# Glycine max GSTF10 glutathione transferase

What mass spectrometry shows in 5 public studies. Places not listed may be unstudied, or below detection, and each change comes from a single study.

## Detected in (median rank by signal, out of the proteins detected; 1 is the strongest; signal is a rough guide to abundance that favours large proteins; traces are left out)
  alternative protein food: #290 of 4300 (1 study)
  seed: #290 of 3500 (1 study)
  root: #380 of 5500 (1 study)
  tofu: #460 of 1300 (1 study)
  leaf: #2100 of 7200 (1 study)